Title: LOC100818379, Succinate dehydrogenase [ubiquinone] flavoprotein subunit, mitochondrial, Glycine max [I1LHR7]

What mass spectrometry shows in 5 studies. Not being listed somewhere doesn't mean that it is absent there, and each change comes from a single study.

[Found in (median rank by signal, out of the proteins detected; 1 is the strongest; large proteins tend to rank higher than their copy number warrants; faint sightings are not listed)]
  root — #290 of 5500 (1 study)
  radicle — #340 of 3100 (1 study)
  leaf — #1300 of 4500 (2 studies, 690 to 1900)
  alternative protein food — #1600 of 4300 (1 study)